Gallus gallus PRIM2 DNA primase large subunit

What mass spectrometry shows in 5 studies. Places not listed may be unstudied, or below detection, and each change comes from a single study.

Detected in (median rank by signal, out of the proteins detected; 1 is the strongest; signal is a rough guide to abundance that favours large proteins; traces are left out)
• bursa of Fabricius (Gallus gallus with Reticuloendotheliosis virus)	rank 1100 of 5600 (1 study)
• DT40 cells	rank 1500 of 5100 (2 studies, 1300 to 1800)
• midbrain	rank 2400 of 5800 (1 study)
• chondrogenic micromass culture	rank 3200 of 5900 (1 study)

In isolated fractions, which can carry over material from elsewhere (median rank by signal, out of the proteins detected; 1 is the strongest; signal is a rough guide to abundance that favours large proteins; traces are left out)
• DT40 cells, chromatin	rank 480 of 4200 (1 study)

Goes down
• chondrogenic micromass cultures from chicken embryonic limb bud chondroprogenitor cells; day 6 vs day 1 of chondrogenic culture: 2.4× (n=3)